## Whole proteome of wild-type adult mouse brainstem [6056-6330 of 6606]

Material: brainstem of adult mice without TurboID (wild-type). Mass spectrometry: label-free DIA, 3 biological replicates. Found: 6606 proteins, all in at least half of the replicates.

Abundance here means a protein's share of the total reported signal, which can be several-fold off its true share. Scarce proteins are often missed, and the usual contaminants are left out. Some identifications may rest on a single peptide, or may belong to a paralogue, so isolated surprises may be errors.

| Gene | Protein name | Amount (ppm) |
| --- | --- | --- |
| Slitrk5 | SLIT and NTRK-like protein 5 | 0.84 |
| Rcbtb2 | RCC1 and BTB domain-containing protein 2 | 0.84 |
| Abcc5 | ATP-binding cassette sub-family C member 5 | 0.84 |
| Cmtm6 | CKLF-like MARVEL transmembrane domain-containing protein 6 | 0.84 |
| Slc22a8 | Organic anion transporter 3 | 0.83 |
| Nabp2 | SOSS complex subunit B1 | 0.83 |
| Itih2 | Inter-alpha-trypsin inhibitor heavy chain H2 | 0.83 |
| Pogz | Pogo transposable element with ZNF domain | 0.82 |
| Lpcat3 | Lysophospholipid acyltransferase 5 | 0.82 |
| Micall2 | MICAL-like protein 2 | 0.82 |
| Srd5a3 | Polyprenal reductase | 0.82 |
| Nkrf | NF-kappa-B-repressing factor | 0.82 |
| Phax | Phosphorylated adapter RNA export protein | 0.82 |
| Dnajc28 | DnaJ homolog subfamily C member 28 | 0.82 |
| Lrrc58 | Leucine-rich repeat-containing protein 58 | 0.81 |
| Agbl4 | Cytosolic carboxypeptidase 6 | 0.81 |
| Pagr1a | PAXIP1-associated glutamate-rich protein 1A | 0.81 |
| Rpgr | X-linked retinitis pigmentosa GTPase regulator | 0.81 |
| Sh2d3c | SH2 domain-containing protein 3C | 0.81 |
| Gtf3c4 | General transcription factor 3C polypeptide 4 | 0.81 |
| Myh7 | Myosin-7 | 0.81 |
| C4b | Complement C4-B | 0.8 |
| Nubp2 | Cytosolic Fe-S cluster assembly factor NUBP2 | 0.8 |
| Lrrc20 | Leucine-rich repeat-containing protein 20 | 0.8 |
| Slc39a14 | Metal cation symporter ZIP14 | 0.8 |
| Pcnx3 | Pecanex-like protein 3 | 0.8 |
| Fbh1 | F-box DNA helicase 1 | 0.8 |
| Cpeb1 | Cytoplasmic polyadenylation element-binding protein 1 | 0.8 |
| Timm17a | Mitochondrial import inner membrane translocase subunit Tim17-A | 0.79 |
| Rgl2 | Ral guanine nucleotide dissociation stimulator-like 2 | 0.79 |
| Cacna1c | Voltage-dependent L-type calcium channel subunit alpha-1C | 0.79 |
| Yipf5 | Protein YIPF5 | 0.79 |
| Cep131 | Centrosomal protein of 131 kDa | 0.79 |
| Eif2ak4 | eIF-2-alpha kinase GCN2 | 0.79 |
| Jund | Transcription factor JunD | 0.79 |
| Slc35a1 | CMP-sialic acid transporter | 0.79 |
| Dnaaf9 | Dynein axonemal assembly factor 9 | 0.78 |
| Ninj1 | Ninjurin-1 | 0.78 |
| Slco3a1 | Solute carrier organic anion transporter family member 3A1 | 0.78 |
| Myoc | Myocilin | 0.78 |
| Ift56 | Intraflagellar transport protein 56 | 0.78 |
| Heatr5a | HEAT repeat-containing protein 5A | 0.78 |
| P4ha1 | Prolyl 4-hydroxylase subunit alpha-1 | 0.77 |
| Btbd9 | BTB/POZ domain-containing protein 9 | 0.77 |
| Tmem127 | Transmembrane protein 127 | 0.77 |
| Stk26 | Serine/threonine-protein kinase 26 | 0.77 |
| Plscr4 | Phospholipid scramblase 4 | 0.76 |
| Thoc5 | THO complex subunit 5 homolog | 0.76 |
| Wdfy2 | WD repeat and FYVE domain-containing protein 2 | 0.76 |
| Timm10b | Mitochondrial import inner membrane translocase subunit Tim10 B | 0.76 |
| Dpagt1 | UDP-N-acetylglucosamine--dolichyl-phosphate N-acetylglucosaminephosphotransferase | 0.76 |
| Nyap1 | Neuronal tyrosine-phosphorylated phosphoinositide-3-kinase adapter 1 | 0.75 |
| Abcg4 | ATP-binding cassette subfamily G member 4 | 0.75 |
| Rnf5 | E3 ubiquitin-protein ligase RNF5 | 0.75 |
| Sphk1 | Sphingosine kinase 1 | 0.75 |
| Gbp6 | Guanylate-binding protein 6 | 0.75 |
| Pkn2 | Serine/threonine-protein kinase N2 | 0.74 |
| Slitrk2 | SLIT and NTRK-like protein 2 | 0.74 |
| Morf4l1 | Mortality factor 4-like protein 1 | 0.74 |
| Ecel1 | Endothelin-converting enzyme-like 1 | 0.74 |
| Afg3l1 | Mitochondrial inner membrane m-AAA protease component AFG3L1 | 0.73 |
| Usp33 | Ubiquitin carboxyl-terminal hydrolase 33 | 0.72 |
| Kiaa2013 | Uncharacterized protein KIAA2013 | 0.72 |
| Ppp1r1c | Protein phosphatase 1 regulatory subunit 1C | 0.71 |
| Cpsf2 | Cleavage and polyadenylation specificity factor subunit 2 | 0.71 |
| Abhd13 | Protein ABHD13 | 0.71 |
| Bin2 | Bridging integrator 2 | 0.71 |
| Rrp12 | RRP12-like protein | 0.71 |
| Tesk1 | Dual specificity testis-specific protein kinase 1 | 0.71 |
| Lrch2 | Leucine-rich repeat and calponin homology domain-containing protein 2 | 0.7 |
| Kcnip2 | A-type potassium channel modulatory protein KCNIP2 | 0.7 |
| Adamts4 | A disintegrin and metalloproteinase with thrombospondin motifs 4 | 0.7 |
| Zscan26 | Zinc finger and SCAN domain-containing protein 26 | 0.7 |
| Polr2c | DNA-directed RNA polymerase II subunit RPB3 | 0.7 |
| Zc3hav1 | Zinc finger CCCH-type antiviral protein 1 | 0.69 |
| Cul9 | Cullin-9 | 0.69 |
| Pak1ip1 | p21-activated protein kinase-interacting protein 1 | 0.69 |
| Gulp1 | PTB domain-containing engulfment adapter protein 1 | 0.68 |
| Hgh1 | Protein HGH1 homolog | 0.68 |
| Dpf2 | Zinc finger protein ubi-d4 | 0.68 |
| Zfand1 | AN1-type zinc finger protein 1 | 0.68 |
| Samd4a | Protein Smaug homolog 1 | 0.68 |
| Tmem120a | Transmembrane protein 120A | 0.67 |
| Cttnbp2nl | CTTNBP2 N-terminal-like protein | 0.67 |
| Galnt17 | Polypeptide N-acetylgalactosaminyltransferase 17 | 0.67 |
| Chac1 | Glutathione-specific gamma-glutamylcyclotransferase 1 | 0.67 |
| Ift88 | Intraflagellar transport protein 88 homolog | 0.67 |
| Exosc7 | Exosome complex exonuclease RRP42 | 0.67 |
| Herc2 | E3 ubiquitin-protein ligase HERC2 | 0.67 |
| Trpc4ap | Short transient receptor potential channel 4-associated protein | 0.67 |
| Amigo1 | Amphoterin-induced protein 1 | 0.67 |
| Churc1 | Protein Churchill | 0.67 |
| Sbno1 | Protein strawberry notch homolog 1 | 0.66 |
| Ormdl1 | ORM1-like protein 1 | 0.66 |
| Dnaaf5 | Dynein axonemal assembly factor 5 | 0.66 |
| Serpinf1 | Pigment epithelium-derived factor | 0.66 |
| Heatr3 | HEAT repeat-containing protein 3 | 0.66 |
| Kpna2 | Importin subunit alpha-1 | 0.66 |
| Exosc2 | Exosome complex component RRP4 | 0.66 |
| Srpk1 | SRSF protein kinase 1 | 0.66 |
| Iap |  | 0.66 |
| Stard13 | StAR-related lipid transfer protein 13 | 0.66 |
| Nat14 | Probable N-acetyltransferase 14 | 0.66 |
| Smad1 | Mothers against decapentaplegic homolog 1 | 0.66 |
| Tmem25 | Transmembrane protein 25 | 0.66 |
| Smg7 | Nonsense-mediated mRNA decay factor SMG7 | 0.65 |
| Htr1b | 5-hydroxytryptamine receptor 1B | 0.65 |
| Fam110b | Protein FAM110B | 0.65 |
| Qpct | Glutaminyl-peptide cyclotransferase | 0.65 |
| H6pd | GDH/6PGL endoplasmic bifunctional protein | 0.65 |
| Nfkb2 | Nuclear factor NF-kappa-B p100 subunit | 0.65 |
| Sike1 | Suppressor of IKBKE 1 | 0.65 |
| Ror1 | Inactive tyrosine-protein kinase transmembrane receptor ROR1 | 0.65 |
| Tapbp | Tapasin | 0.65 |
| Flvcr1 | Choline/ethanolamine transporter FLVCR1 | 0.64 |
| Dlk1 | Protein delta homolog 1 | 0.64 |
| Diablo | Diablo IAP-binding mitochondrial protein | 0.64 |
| Antxr1 | Anthrax toxin receptor 1 | 0.64 |
| Strip2 | Striatin-interacting proteins 2 | 0.64 |
| Sfxn4 | Sideroflexin-4 | 0.64 |
| Ap4e1 | AP-4 complex subunit epsilon-1 | 0.63 |
| Cpeb4 | Cytoplasmic polyadenylation element-binding protein 4 | 0.63 |
| Ndor1 | NADPH-dependent diflavin oxidoreductase 1 | 0.63 |
| Tbl3 | Transducin beta-like protein 3 | 0.63 |
| Dchs1 | Protocadherin-16 | 0.63 |
| Nfat5 | Nuclear factor of activated T-cells 5 | 0.62 |
| Rhpn2 | Rhophilin-2 | 0.62 |
| Flrt3 | Leucine-rich repeat transmembrane protein FLRT3 | 0.62 |
| Icoslg | ICOS ligand | 0.62 |
| Frg1 | Protein FRG1 | 0.62 |
| Tmem237 | Transmembrane protein 237 | 0.62 |
| Igsf3 | Immunoglobulin superfamily member 3 | 0.61 |
| Tmem63c | Osmosensitive cation channel TMEM63C | 0.61 |
| Rnf157 | E3 ubiquitin ligase Rnf157 | 0.61 |
| Slc26a11 | Sodium-independent sulfate anion transporter | 0.61 |
| Nap1l2 | Nucleosome assembly protein 1-like 2 | 0.61 |
| Mtcl1 | Microtubule cross-linking factor 1 | 0.61 |
| Dcaf6 | DDB1- and CUL4-associated factor 6 | 0.61 |
| Znf771 | Zinc finger protein 771 | 0.6 |
| Zcchc17 | Zinc finger CCHC domain-containing protein 17 | 0.6 |
| Kcnip1 | A-type potassium channel modulatory protein KCNIP1 | 0.6 |
| Ift70b | Intraflagellar transport protein 70B | 0.6 |
| Thada | tRNA (32-2'-O)-methyltransferase regulator THADA | 0.6 |
| Tmem132a | Transmembrane protein 132A | 0.6 |
| Slc41a1 | Solute carrier family 41 member 1 | 0.6 |
| Mief2 | Mitochondrial dynamics protein MID49 | 0.59 |
| Mrtfa | Myocardin-related transcription factor A | 0.59 |
| Unc79 | Protein unc-79 homolog | 0.59 |
| Papln | Papilin | 0.59 |
| Slc22a5 | Organic cation/carnitine transporter 2 | 0.59 |
| Morf4l2 | Mortality factor 4-like protein 2 | 0.58 |
| Slitrk4 | SLIT and NTRK-like protein 4 | 0.58 |
| Camta1 | Calmodulin-binding transcription activator 1 | 0.58 |
| Ssh2 | Protein phosphatase Slingshot homolog 2 | 0.58 |
| Sowahc | Ankyrin repeat domain-containing protein SOWAHC | 0.58 |
| Fgb | Fibrinogen beta chain | 0.57 |
| Tmem259 | Membralin | 0.57 |
| Pwp1 | Periodic tryptophan protein 1 homolog | 0.57 |
| Tulp4 | Tubby-related protein 4 | 0.57 |
| Rasl11a | Ras-like protein family member 11A | 0.57 |
| Snapin | SNARE-associated protein Snapin | 0.57 |
| Ccdc28b | Coiled-coil domain-containing protein 28B | 0.57 |
| Zdbf2 | DBF4-type zinc finger-containing protein 2 homolog | 0.57 |
| Hycc1 | Hyccin | 0.56 |
| Ddx47 | Probable ATP-dependent RNA helicase DDX47 | 0.56 |
| Thoc6 | THO complex subunit 6 homolog | 0.56 |
| Hs2st1 | Heparan sulfate 2-O-sulfotransferase 1 | 0.56 |
| Ftsj3 | pre-rRNA 2'-O-ribose RNA methyltransferase FTSJ3 | 0.56 |
| Gpr62 | G-protein coupled receptor 62 | 0.56 |
| Spire2 | Protein spire homolog 2 | 0.55 |
| Ift81 | Intraflagellar transport protein 81 homolog | 0.55 |
| Ints1 | Integrator complex subunit 1 | 0.55 |
| Hdac8 | Histone deacetylase 8 | 0.55 |
| Chrm4 | Muscarinic acetylcholine receptor M4 | 0.54 |
| Naf1 | H/ACA ribonucleoprotein complex non-core subunit NAF1 | 0.54 |
| Ifitm2 | Interferon-induced transmembrane protein 2 | 0.54 |
| Nptx2 | Neuronal pentraxin-2 | 0.54 |
| Rbbp6 | E3 ubiquitin-protein ligase RBBP6 | 0.54 |
| Rab40c | Ras-related protein Rab-40C | 0.54 |
| Ints14 | Integrator complex subunit 14 | 0.54 |
| Nop2 | 28S rRNA (cytosine-C(5))-methyltransferase | 0.53 |
| Stxbp2 | Syntaxin-binding protein 2 | 0.52 |
| Ap5z1 | AP-5 complex subunit zeta-1 | 0.52 |
| Arhgef4 | Rho guanine nucleotide exchange factor 4 | 0.52 |
| Dtnb | Dystrobrevin beta | 0.52 |
| Mad2l1 | Mitotic spindle assembly checkpoint protein MAD2A | 0.52 |
| Poglut3 | Protein O-glucosyltransferase 3 | 0.51 |
| Rab3il1 | Guanine nucleotide exchange factor for Rab-3A | 0.51 |
| Tmem117 | Transmembrane protein 117 | 0.5 |
| Rhbdl3 | Rhomboid-related protein 3 | 0.5 |
| Heg1 | Protein HEG homolog 1 | 0.5 |
| Fem1b | Protein fem-1 homolog B | 0.5 |
| Accs | 1-aminocyclopropane-1-carboxylate synthase-like protein 1 | 0.5 |
| Csf1r | Macrophage colony-stimulating factor 1 receptor | 0.5 |
| Rpl7l1 | Large ribosomal subunit protein uL30-like 1 | 0.5 |
| Cog8 | Conserved oligomeric Golgi complex subunit 8 | 0.49 |
| Nvl | Nuclear valosin-containing protein-like | 0.49 |
| Ubxn2a | UBX domain-containing protein 2A | 0.49 |
| Mtcl2 | Microtubule cross-linking factor 2 | 0.49 |
| Rpf2 | Ribosome production factor 2 homolog | 0.49 |
| Phip | PH-interacting protein | 0.49 |
| Erich5 | Glutamate-rich protein 5 | 0.49 |
| Med25 | Mediator of RNA polymerase II transcription subunit 25 | 0.49 |
| Ndufa4l2 | NADH dehydrogenase [ubiquinone] 1 alpha subcomplex subunit 4-like 2 | 0.49 |
| Itfg2 | KICSTOR complex protein ITFG2 | 0.48 |
| Mpv17l | Mpv17-like protein | 0.48 |
| Ttll7 | Tubulin polyglutamylase TTLL7 | 0.48 |
| Lmln | Leishmanolysin-like peptidase | 0.48 |
| Bcl7a | B-cell CLL/lymphoma 7 protein family member A | 0.48 |
| Cgref1 | Cell growth regulator with EF hand domain protein 1 | 0.48 |
| Cyp7b1 | Cytochrome P450 7B1 | 0.48 |
| Ssh1 | Protein phosphatase Slingshot homolog 1 | 0.48 |
| Atp11a | Phospholipid-transporting ATPase IH | 0.48 |
| Taf8 | Transcription initiation factor TFIID subunit 8 | 0.47 |
| Slc9a9 | Sodium/hydrogen exchanger 9 | 0.47 |
| Supt4h1a/Supt4h1b | Transcription elongation factor SPT4-A | 0.47 |
| Rab26 | Ras-related protein Rab-26 | 0.47 |
| Fam117b | Protein FAM117B | 0.47 |
| Palm3 | Paralemmin-3 | 0.47 |
| Nudt8 | Mitochondrial coenzyme A diphosphatase NUDT8 | 0.47 |
| Ermap | Erythroid membrane-associated protein | 0.46 |
| Dgkd | Diacylglycerol kinase delta | 0.46 |
| Rnf115 | E3 ubiquitin-protein ligase RNF115 | 0.46 |
| Aqr | RNA helicase aquarius | 0.46 |
| Plpp2 | Phospholipid phosphatase 2 | 0.46 |
| Camk1g | Calcium/calmodulin-dependent protein kinase type 1G | 0.46 |
| Rcl1 | RNA 3'-terminal phosphate cyclase-like protein | 0.46 |
| Crebbp | Histone lysine acetyltransferase CREBBP | 0.46 |
| C3 | Complement C3 | 0.46 |
| Dlg5 | Disks large homolog 5 | 0.46 |
| Cryba2 | Beta-crystallin A2 | 0.46 |
| Slc30a5 | Proton-coupled zinc antiporter SLC30A5 | 0.45 |
| Neurl4 | Neuralized-like protein 4 | 0.45 |
| Cbx6 | Chromobox protein homolog 6 | 0.45 |
| Men1 | Menin | 0.45 |
| Neto2 | Neuropilin and tolloid-like protein 2 | 0.45 |
| Spen | Msx2-interacting protein | 0.45 |
| Rnf149 | E3 ubiquitin-protein ligase RNF149 | 0.44 |
| Samd10 | Sterile alpha motif domain-containing protein 10 | 0.44 |
| Ncoa1 | Nuclear receptor coactivator 1 | 0.44 |
| Nyap2 | Neuronal tyrosine-phosphorylated phosphoinositide-3-kinase adapter 2 | 0.44 |
| Vps9d1 | VPS9 domain-containing protein 1 | 0.44 |
| Telo2 | Telomere length regulation protein TEL2 homolog | 0.44 |
| Arnt2 | Aryl hydrocarbon receptor nuclear translocator 2 | 0.44 |
| Lmod1 | Leiomodin-1 | 0.44 |
| Usp6nl | USP6 N-terminal-like protein | 0.43 |
| Paat | ATPase PAAT | 0.43 |
| Uxs1 | UDP-glucuronic acid decarboxylase 1 | 0.43 |
| Foxk2 | Forkhead box protein K2 | 0.43 |
| Pecam1 | Platelet endothelial cell adhesion molecule | 0.43 |
| Rfc1 | Replication factor C subunit 1 | 0.42 |
| Vav2 | Guanine nucleotide exchange factor VAV2 | 0.42 |
| Ppp4r1 | Serine/threonine-protein phosphatase 4 regulatory subunit 1 | 0.42 |
| Gc | Vitamin D-binding protein | 0.42 |
| Dpt | Dermatopontin | 0.42 |
| Mfsd3 | Major facilitator superfamily domain-containing protein 3 | 0.42 |
| Efna3 | Ephrin-A3 | 0.42 |
| Cxxc1 | CXXC-type zinc finger protein 1 | 0.42 |
| Gtf2h2 | General transcription factor IIH subunit 2 | 0.42 |
| Mre11 | Double-strand break repair protein MRE11 | 0.41 |
| Apc2 | Adenomatous polyposis coli protein 2 | 0.41 |
| Polr3f | DNA-directed RNA polymerase III subunit RPC6 | 0.41 |
| Nmi | N-myc-interactor | 0.41 |
| Ap4b1 | AP-4 complex subunit beta-1 | 0.41 |
| Il16 | Pro-interleukin-16 | 0.41 |
| Tm7sf3 | Transmembrane 7 superfamily member 3 | 0.41 |
| Pold1 | DNA polymerase delta catalytic subunit | 0.4 |
| Pcmtd2 | Protein-L-isoaspartate O-methyltransferase domain-containing protein 2 | 0.4 |
| Xrcc1 | DNA repair protein XRCC1 | 0.4 |
| Taf9/Taf9b | Transcription initiation factor TFIID subunit 9 | 0.4 |
| Fblim1 | Filamin-binding LIM protein 1 | 0.4 |
| Arl6ip4 | ADP-ribosylation factor-like protein 6-interacting protein 4 | 0.4 |
| Herpud1 | Homocysteine-responsive endoplasmic reticulum-resident ubiquitin-like domain member 1 protein | 0.4 |
| Colgalt1 | Procollagen galactosyltransferase 1 | 0.4 |
| Ppp1r3e | Protein phosphatase 1 regulatory subunit 3E | 0.39 |